## AOC4, Allene-oxide cyclase in Glycine max

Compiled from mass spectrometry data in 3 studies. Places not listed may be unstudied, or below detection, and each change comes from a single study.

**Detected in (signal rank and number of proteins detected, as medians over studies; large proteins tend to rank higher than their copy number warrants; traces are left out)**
* leaf (Glycine max with Tetranychus urticae)	#380 of 840 (1 study)
* root	#1600 of 5500 (1 study)
* radicle	#2100 of 3100 (1 study)

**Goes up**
* leaves of soybean plants (Glycine max); Tetranychus urticae infestation (21 days) vs not infested: quantified only in infested 21 days (n=3)